# Plasmodium falciparum day-12 gametocytes: DPL deletion versus wild type [1-297 of 595]

Late gametocytes lacking the cryptochrome-like protein PfDPL were compared with wild type on day 12 of development in cultured human red blood cells. Mature male gametocytes prepare for rapid genome replication and flagellum assembly, which happen during gamete formation in the mosquito. PfDPL is a substrate of the GID/CTLH E3 ubiquitin ligase.

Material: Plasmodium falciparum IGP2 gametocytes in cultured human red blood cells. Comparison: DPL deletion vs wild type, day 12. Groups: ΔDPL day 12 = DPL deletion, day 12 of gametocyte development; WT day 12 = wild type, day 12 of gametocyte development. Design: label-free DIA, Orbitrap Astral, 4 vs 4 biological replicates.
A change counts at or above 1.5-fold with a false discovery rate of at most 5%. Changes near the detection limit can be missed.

Of 4599 proteins compared, 93 were higher and 502 lower in “ΔDPL day 12” than in “WT day 12”.

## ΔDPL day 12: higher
gene name	protein name	factor	replicates agreeing
PF3D7_0702200	Lysophospholipase, putative	4.6x	3/3
PF3D7_0604400	Uncharacterized protein	4.1x	2/2
PF3D7_1204900	Uncharacterized protein	4x	3/3
PF3D7_1479200	Plasmodium RESA N-terminal domain-containing protein	3.4x	4/4
PF3D7_1102800	Early transcribed membrane protein 11.2	3.3x	4/4
PF3D7_1148800	Uncharacterized protein	2.9x	4/4
PF3D7_1422900	14-3-3 protein, putative	2.9x	3/3
PF3D7_0425200	Uncharacterized protein	2.7x	3/3
PF3D7_1001100.1	Acyl-CoA binding protein, isoform 1, ACBP1	2.6x	4/4
PF3D7_0202900	Palmitoyltransferase	2.6x	4/4
PF3D7_1401400	Early transcribed membrane protein 14.1	2.5x	4/4
PF3D7_1001500	Early transcribed membrane protein 10.1	2.5x	4/4
PF3D7_1366100	DIP13 homolog, putative	2.4x	4/4
PF3D7_1102900	Plasmodium RESA N-terminal domain-containing protein	2.4x	2/2
PF3D7_1217100.1	DNA topoisomerase (ATP-hydrolyzing)	2.3x	4/4
PF3D7_1028900	Inner membrane complex protein 1m, putative	2.2x	2/2
PF3D7_1400600	Rifin	2.2x	4/4
PF3D7_0102200	Ring-infected erythrocyte surface antigen	2.2x	4/4
PF3D7_1479000	Acyl-CoA synthetase	2.2x	4/4
PF3D7_1240100	Early transcribed membrane protein 12	2.2x	4/4
PF3D7_1200200	Rifin	2.1x	4/4
PF3D7_0202500	Early transcribed membrane protein 2	2.1x	4/4
PF3D7_0311700	Plasmepsin VI	2x	2/2
PF3D7_1252900	Plasmodium RESA N-terminal domain-containing protein	2x	4/4
PF3D7_1005200	Uncharacterized protein	2x	4/4
PF3D7_1475300		2x	4/4
PF3D7_1251100	Uncharacterized protein	2x	4/4
PF3D7_0732900	Rifin	2x	3/3
PF3D7_1133700	FHA domain-containing protein, putative	1.9x	4/4
PF3D7_1116900	Uncharacterized protein	1.9x	4/4
PF3D7_0324600	Stevor	1.9x	3/3
PF14_0013	Uncharacterized J domain-containing protein PF3D7_1401100	1.9x	4/4
PF3D7_1224200	BRO1 domain-containing protein, putative	1.9x	4/4
PF3D7_1222600	AP2 domain transcription factor AP2-G	1.8x	4/4
PF3D7_1302400	MARVEL domain-containing protein	1.8x	4/4
PF3D7_1361500.1	PH domain-containing protein, putative	1.8x	4/4
PF3D7_0519000	Histone RNA hairpin-binding protein, putative	1.8x	4/4
PF3D7_0703700	Uncharacterized protein	1.7x	4/4
PF3D7_0109850	dolichol kinase	1.7x	4/4
CSP	Circumsporozoite protein	1.7x	4/4
PF3D7_0916800	Uncharacterized protein	1.7x	4/4
PF3D7_1140900	Uncharacterized protein	1.7x	3/3
PF3D7_1344400	Uncharacterized protein	1.7x	4/4
PF3D7_1234700	Upregulated in late gametocytes ULG8	1.7x	4/4
PF3D7_1423500	Uncharacterized protein	1.7x	4/4
PF3D7_0503000	Large ribosomal subunit protein bL28c	1.7x	4/4
PF3D7_1240400	Erythrocyte membrane protein 1, PfEMP1	1.7x	3/3
PF3D7_1222500	Diphthine--ammonia ligase	1.7x	4/4
PF3D7_1206300	Uncharacterized protein	1.7x	4/4
PF3D7_1149200	Ring-infected erythrocyte surface antigen	1.7x	4/4
PF3D7_0310400	N-acetylgalactosaminide beta-1,3-galactosyltransferase	1.7x	4/4
PF3D7_0813100	Uncharacterized protein	1.7x	4/4
PF3D7_0201700	DnaJ protein, putative	1.6x	4/4
PF3D7_0220000	Circumsporozoite protein	1.6x	4/4
PF3D7_0730800.1	Uncharacterized protein	1.6x	4/4
PF3D7_0504300	Uncharacterized protein	1.6x	4/4
PF3D7_0602800	JmjC domain-containing protein, putative	1.6x	4/4
PF3D7_0623800	Tyrosine kinase-like protein, putative	1.6x	4/4
PF3D7_1466500	Uncharacterized protein	1.6x	4/4
PF3D7_0318800	Triosephosphate isomerase	1.6x	4/4
PF3D7_1332500	SAM-dependent RNA methyltransferase, putative	1.6x	4/4
PF3D7_0812220	GTPase, putative	1.6x	2/2
PF3D7_1201800	Cytochrome c oxidase assembly protein COX19, putative	1.6x	4/4
PF3D7_0301800	Plasmodium RESA N-terminal domain-containing protein	1.6x	4/4
PFS47	Female gametocyte surface protein P47	1.6x	4/4
PF3D7_1319900	Uncharacterized protein	1.6x	4/4
PF3D7_0724400	Mitochondrial import inner membrane translocase subunit TIM14, putative	1.6x	4/4
PF3D7_1102700	Early transcribed membrane protein 11.1	1.6x	4/4
PF3D7_0219500	Pseudouridine synthase, putative	1.6x	4/4
ORF51	ORF51 protein	1.6x	4/4
PF3D7_0417000	Uncharacterized protein	1.6x	4/4
PF3D7_0818600	BEM46-like protein, putative	1.6x	4/4
FNR	Ferredoxin--NADP reductase, apicoplast	1.6x	4/4
PF3D7_0103000	Vacuolar protein sorting-associated protein VTA1, putative	1.6x	4/4
PF3D7_1403200	Uncharacterized protein	1.6x	4/4
PF3D7_1478600	EMP1-trafficking protein	1.6x	4/4
PF3D7_1124500	Pyruvate dehydrogenase E1 component subunit alpha	1.5x	4/4
PF3D7_0219700	Plasmodium RESA N-terminal domain-containing protein	1.5x	4/4
PF3D7_0800100	Erythrocyte membrane protein 1, PfEMP1	1.5x	4/4
PF3D7_1221900	Uncharacterized protein	1.5x	4/4
PF3D7_0612500	Uncharacterized protein	1.5x	4/4
PF3D7_0513500	Mitochondrial import inner membrane translocase subunit TIM16, putative	1.5x	4/4
PF3D7_1467700	CHCH domain-containing protein	1.5x	4/4
PF3D7_0628800	Glutamyl-tRNA(Gln) amidotransferase subunit B	1.5x	4/4
PF3D7_1220000	Zinc finger protein, putative	1.5x	4/4
PF3D7_0909500	Subpellicular microtubule protein 1, putative	1.5x	4/4
PF3D7_1019200	Uncharacterized protein	1.5x	4/4
PF3D7_1245500	Uncharacterized protein	1.5x	4/4
PF3D7_0614100	Uncharacterized protein	1.5x	4/4
PF3D7_0103800	Actin-related protein	1.5x	4/4
PF3D7_1127400	Uncharacterized protein	1.5x	4/4
PF3D7_0825900	Uncharacterized protein	1.5x	4/4
PF3D7_0214300	Uncharacterized protein	1.5x	4/4

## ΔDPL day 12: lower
gene	protein	factor	replicates agreeing
PF3D7_1018100	Uncharacterized protein	18x	4/4
PF3D7_1303900	GINS subunit domain-containing protein	15x	4/4
PF3D7_1204000	Uncharacterized protein	14x	4/4
PF3D7_0513600	Deoxyribodipyrimidine photo-lyase	14x	4/4
PF3D7_0715100	c-Myc-binding protein, putative	14x	4/4
PF3D7_1135600	Condensin-2 complex subunit D3, putative	14x	4/4
PF3D7_0523500	Dynein light chain Tctex-type, putative	14x	2/2
PF3D7_0627000	Uncharacterized protein	13x	4/4
PF3D7_0204000	Condensin-2 complex subunit H2, putative	13x	4/4
PF3D7_0203600	Uncharacterized protein	13x	4/4
PF3D7_1448200	Condensin-2 complex subunit G2, putative	13x	4/4
PF3D7_1307400	Uncharacterized protein	13x	4/4
PF3D7_1335500	DNA replication complex GINS protein, putative	13x	4/4
PF3D7_0929500	Calponin-homology (CH) domain-containing protein	12x	2/2
PF3D7_1010400	MORN repeat protein, putative	12x	4/4
PF3D7_1016100	Uncharacterized protein	12x	4/4
PF3D7_1104600	Radial spoke head protein, putative	12x	4/4
PF3D7_0415200	Uncharacterized protein	12x	4/4
PF3D7_0305800	P-loop containing nucleoside triphosphate hydrolase, putative	12x	4/4
PF3D7_1413000	Myb-like domain-containing protein	12x	4/4
PF3D7_1147100	Dynein light chain, putative	12x	4/4
PF3D7_0905300	Dynein heavy chain, putative	12x	4/4
PF3D7_0204400	Dynein light chain, putative	12x	4/4
PF3D7_0915200	Ribonuclease H2 subunit C, putative	11x	4/4
PF11_0240	Dynein heavy chain-like protein 2	11x	4/4
PF3D7_1112900	Uncharacterized protein	11x	4/4
PF3D7_1007100	Roadblock/LC7 domain-containing protein, putative	11x	4/4
PF3D7_1023100	Dynein heavy chain, putative	11x	4/4
PF3D7_0820600	Uncharacterized protein	11x	4/4
PF3D7_1406500	WD repeat-containing protein 65, putative	11x	4/4
PF3D7_0205200	MORN repeat protein, putative	11x	4/4
PF3D7_0615500	Cyclin-dependent kinase 2 homolog	11x	4/4
MAL8P1.12	Uncharacterized protein MAL8P1.12	11x	4/4
tlp1	Thioredoxin-like protein	11x	4/4
PF3D7_1465600	Plasmepsin 8	11x	4/4
PF3D7_1107600	Uncharacterized protein	11x	4/4
PF3D7_1462500	CH-like domain-containing protein	11x	4/4
PF3D7_1207800	Uncharacterized protein	11x	4/4
PF3D7_1435100	Ribonuclease H2 subunit B, putative	11x	4/4
PF3D7_1137600	Uncharacterized protein	11x	4/4
PF3D7_1127700	Uncharacterized protein	11x	4/4
PF3D7_1440600	Protein SOC3, putative	11x	4/4
PF3D7_1023600	DUF4200 domain-containing protein	11x	4/4
PF3D7_1425500	RIIa domain-containing protein	10x	4/4
PF3D7_1403500	Dynein light chain, putative	10x	4/4
PF3D7_0927500	Dynein light chain, putative	10x	4/4
PF3D7_1325300	Uncharacterized protein	10x	4/4
PF3D7_0718000	Dynein heavy chain, putative	10x	4/4
PF3D7_1456400	Uncharacterized protein	10x	4/4
PF3D7_0609500	VWFA domain-containing protein	10x	4/4
PF3D7_0605400	Calcium-binding protein, putative	10x	4/4
PF3D7_1348800	E1-E2 ATPase, putative	10x	4/4
PF3D7_1462600	Uncharacterized protein	10x	4/4
PF3D7_1357300	Dynein light chain	10x	4/4
PF3D7_1426400	MORN repeat-containing protein 5	10x	4/4
PF3D7_0322600	G domain-containing protein	10x	4/4
PF3D7_0923500	Cyclin-dependent kinases regulatory subunit	10x	4/4
PF3D7_0620600	Uncharacterized protein	10x	3/3
PF3D7_0623900	Ribonuclease	10x	4/4
PFS230P	Male gametocyte surface protein P230p	10x	4/4
PF3D7_1444200	Calmodulin	10x	4/4
PF3D7_0922000	Dynein intermediate chain, putative	10x	4/4
PF07_0014	Leucine-rich repeat and coiled-coil domain-containing protein PF3D7_0703800	10x	4/4
PF3D7_1212300	WD repeat-containing protein, putative	9.9x	4/4
PF3D7_1215800	Radial spoke head protein 9 homolog	9.9x	4/4
PF3D7_1025500	Uncharacterized protein	9.8x	4/4
PF3D7_1464300	Uncharacterized protein	9.7x	4/4
PF3D7_1104500	WD repeat-containing protein, putative	9.7x	4/4
PF3D7_1014800	EF-hand domain-containing protein	9.6x	4/4
PF3D7_1235800	Uncharacterized protein	9.6x	4/4
PF3D7_0307900	Uncharacterized protein	9.6x	4/4
PF3D7_1403400	Dynein regulatory complex protein 1 C-terminal domain-containing protein	9.6x	4/4
PF3D7_1146700	Kinesin-like protein	9.5x	4/4
PF3D7_0905600	Cilia- and flagella-associated protein 251	9.5x	4/4
PF3D7_1114000	Dynein light chain Tctex-type, putative	9.5x	4/4
PF3D7_0315300	Uncharacterized protein	9.5x	4/4
PF3D7_1237300	Leucine-rich repeat protein	9.5x	4/4
PF3D7_1202300	Dynein heavy chain, putative	9.5x	4/4
PF3D7_1227500	Protein SOC2, putative	9.5x	4/4
PF3D7_0318400	Uncharacterized protein	9.4x	4/4
PF3D7_1465800	Dynein beta chain, putative	9.4x	4/4
PF3D7_0605600	nucleoside-diphosphate kinase	9.3x	4/4
PF3D7_1426300	Dynein intermediate chain, putative	9.3x	4/4
PF3D7_0819800	Uncharacterized protein	9.3x	4/4
PF3D7_0931600	Cilia- and flagella-associated protein 299	9.2x	4/4
PF3D7_1457800	Uncharacterized protein	9.2x	4/4
PF3D7_1141500	Uncharacterized protein	9.2x	4/4
PF3D7_0714100	Cilia- and flagella-associated protein 91	9.2x	4/4
PF3D7_1014200	Male gamete fusion factor HAP2, putative	9.1x	4/4
PF11_0213	Uncharacterized protein PF3D7_1120600	9x	4/4
PF3D7_1416000	Uncharacterized protein	9x	4/4
PF3D7_1228300	non-specific serine/threonine protein kinase	8.9x	4/4
PF3D7_1433200	Uncharacterized protein	8.9x	4/4
PF3D7_1146500	Leucine-rich repeat protein	8.8x	4/4
PF3D7_1468300	Leucine-rich repeat-containing protein 51	8.8x	4/4
PF3D7_1107900	Mechanosensitive ion channel protein, putative	8.7x	4/4
PF3D7_1023700	Uncharacterized protein	8.7x	4/4
PF3D7_0418000	Uncharacterized protein	8.6x	4/4
PF3D7_1122600	CFAP65-like ninth Ig-like domain-containing protein	8.6x	4/4
PF3D7_0933800	Tubulin delta chain	8.6x	4/4
PF3D7_0421700	Uncharacterized protein	8.5x	4/4
PF3D7_0624900	GAS8-like protein, putative	8.5x	4/4
PF3D7_0419000	Uncharacterized protein	8.5x	4/4
PF3D7_0510000	Uncharacterized protein	8.4x	4/4
PF3D7_1037800	Dynein intermediate chain, putative	8.3x	4/4
PF3D7_0809700	RuvB-like helicase	8.3x	4/4
PF3D7_1143700	Uncharacterized protein	8.3x	4/4
PF3D7_1113900	Mitogen-activated protein kinase	8.2x	4/4
PF3D7_0729800	Dynein light chain, putative	8.1x	4/4
PF3D7_1444100	MSP domain-containing protein	8.1x	4/4
PF3D7_0420500	Tyrosine-protein phosphatase domain-containing protein	8x	4/4
PF3D7_1020600	Uncharacterized protein	8x	4/4
PF3D7_0724500	Uncharacterized protein	7.8x	4/4
PF3D7_0414500	RNA-binding protein, putative	7.7x	4/4
PF3D7_0931700	PIH1 domain-containing protein, putative	7.7x	4/4
PF3D7_1326200	Uncharacterized protein	7.7x	4/4
PF3D7_0322800	Uncharacterized protein	7.6x	4/4
PF3D7_1420800	Dynein light chain, putative	7.6x	4/4
PF3D7_1348700	Cilia- and flagella-associated protein 52	7.5x	4/4
PF3D7_1215700	Uncharacterized protein	7.5x	4/4
PF3D7_0408200	Uncharacterized protein	7.4x	4/4
PF3D7_1235000	PIH1 domain-containing protein, putative	7.4x	4/4
PF3D7_0509200	Leucine-rich repeat protein	7.4x	4/4
PF3D7_1137900	Uncharacterized protein	7.4x	4/4
PF3D7_1215500	RIIa domain-containing protein	7.4x	4/4
PF3D7_1242400	GAS8-like protein, putative	7.4x	4/4
PF3D7_1218700	Uncharacterized protein	7.4x	4/4
PF3D7_1407700	Uncharacterized protein	7.3x	4/4
PF3D7_1439200	Uncharacterized protein	7.2x	4/4
PF3D7_0822400	Uncharacterized protein	7.2x	4/4
PF3D7_0417600	Uncharacterized protein	7.2x	4/4
PF3D7_0822500	Dynein axonemal light chain 1	7.2x	4/4
PF3D7_0927400	Uncharacterized protein	7.2x	4/4
PF3D7_0508400	CFA20 domain-containing protein	7.2x	4/4
PF3D7_0216900	Plasmodium RESA N-terminal domain-containing protein	7.2x	4/4
PF3D7_1315100	Serine/threonine protein kinase PK9	7.1x	4/4
PF3D7_1475700	Tubulin epsilon chain, putative	7x	4/4
PF3D7_1229900.1	Dynein regulatory complex subunit 7 MORN domain-containing protein	6.9x	4/4
PF3D7_1228100	Leucine-rich repeat protein	6.9x	4/4
PF3D7_1408800	Uncharacterized protein	6.8x	4/4
PF3D7_1468000	Uncharacterized protein	6.8x	4/4
PF3D7_1130800	Armadillo repeat protein PF16, putative	6.7x	4/4
PF3D7_1314800	Ubiquitin-like protein, putative	6.7x	4/4
PF3D7_0816300	Generative cell specific-1/HAP2 domain-containing protein	6.7x	4/4
PF3D7_1328000	Inner centromere protein ARK-binding domain-containing protein	6.7x	4/4
PF3D7_1444600	Uncharacterized protein	6.6x	3/3
PF3D7_1319200	Uncharacterized protein	6.5x	4/4
PF3D7_1347800	Leucine-rich repeat protein	6.5x	3/3
PF3D7_1038300	Leucine-rich repeat protein	6.5x	4/4
PF3D7_1466600	Enkurin domain-containing protein, putative	6.5x	4/4
PF3D7_1322300	BRCT domain-containing protein	6.5x	4/4
PF3D7_1440100	Rad21/Rec8-like protein N-terminal domain-containing protein	6.5x	4/4
PF3D7_0111000	Kinesin-like protein KIN-8B	6.4x	4/4
PF11_0455	Coiled-coil domain-containing protein PF3D7_1144200	6.3x	4/4
PF3D7_0213600	Uncharacterized protein	6.2x	4/4
PF3D7_1367200	CLAMP domain-containing protein, putative	6.2x	4/4
MAL13P1.147	Uncharacterized protein MAL13P1.147	6.1x	4/4
PF3D7_1343400	DNA repair protein RAD5, putative	6.1x	4/4
PF3D7_1415000	Uracil-DNA glycosylase	6.1x	4/4
PF3D7_1469900	Protein MGET	6x	4/4
PF3D7_1336300	Uncharacterized protein	6x	4/4
ORC5	Origin recognition complex subunit 5	6x	4/4
PF3D7_0708200	Uncharacterized protein	6x	4/4
PF3D7_1311100	Meiosis-specific nuclear structural protein 1	6x	4/4
PF3D7_0110700	Chromatin assembly factor 1 protein WD40 domain, putative	6x	4/4
PF3D7_0320600	Uncharacterized protein	6x	4/4
PF3D7_1412200	MORN repeat protein	6x	4/4
PF3D7_0219600	Replication factor C subunit 1	6x	4/4
PF3D7_1029900	Origin recognition complex subunit 3	5.9x	4/4
PF3D7_0930200	Leucine-rich repeat protein	5.9x	4/4
PF3D7_1134900	Uncharacterized protein	5.9x	4/4
PF3D7_1123200	Leucine-rich repeat protein	5.9x	4/4
PF3D7_1145900	Uncharacterized protein	5.9x	2/2
PF3D7_0607100	MYND-type zinc finger protein, putative	5.8x	4/4
PF3D7_1112600	ATPase, putative	5.8x	4/4
PF3D7_0626500	Uncharacterized protein	5.7x	4/4
PF3D7_0603900	Uncharacterized protein	5.7x	4/4
PF3D7_1137700	Calcium-binding protein, putative	5.7x	4/4
PF3D7_1026400	Cell division cycle protein 20 homolog, putative	5.6x	4/4
PF3D7_1334100	Origin recognition complex subunit 1	5.6x	4/4
PF3D7_0714400	Calmodulin, putative	5.6x	4/4
PF3D7_1345400	Uncharacterized protein	5.6x	4/4
PF3D7_0706700	DNA mismatch repair protein MSH2, putative	5.6x	4/4
PF3D7_1403300	Tetratricopeptide repeat protein, putative	5.5x	3/3
PF3D7_0205000	Uncharacterized protein	5.5x	3/3
PF3D7_0630800	TPH domain-containing protein, putative	5.5x	4/4
ORC1	Origin recognition complex subunit 1	5.5x	4/4
PF3D7_1304100	DNA ligase	5.5x	4/4
PF3D7_1471900	Calpain catalytic domain-containing protein	5.4x	4/4
PF3D7_0705300	Origin recognition complex subunit 2	5.3x	4/4
PF3D7_1004100	Uncharacterized protein	5.2x	2/2
PF3D7_1205600	Tetratricopeptide repeat protein, putative	5.2x	4/4
PF3D7_1131200	Uncharacterized protein	5.1x	4/4
PF3D7_1438800	OST-HTH associated domain protein, putative	5x	4/4
PF3D7_1433500	DNA topoisomerase 2	5x	4/4
FEN1	Flap endonuclease 1	5x	4/4
PF3D7_1429900	DNA 3'-5' helicase	5x	4/4
PF3D7_1109200	Dynein regulatory complex protein 10	4.9x	4/4
PF3D7_1437200	Ribonucleoside-diphosphate reductase	4.9x	4/4
PF3D7_1039700	Pfmc-2TM Maurer's cleft two transmembrane protein	4.9x	4/4
PF3D7_0932900	Uncharacterized protein	4.8x	4/4
PF3D7_0926300	Protein kinase, putative	4.8x	4/4

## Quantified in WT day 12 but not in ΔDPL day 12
gene	protein name	replicates detected
PF3D7_1103900	RIIa domain-containing protein	4/4
PF3D7_1464800	Uncharacterized protein	4/4

Several condensin II subunits, GINS replication proteins and ribonuclease H2 are strongly reduced in the deletion line, and a DNA polymerase less so. So are axonemal dyneins and a radial spoke protein, all of which male gametocytes stock ahead of gametogenesis. Exported host-cell remodelling proteins, including early transcribed membrane proteins, RESA-domain proteins and rifins, are modestly higher.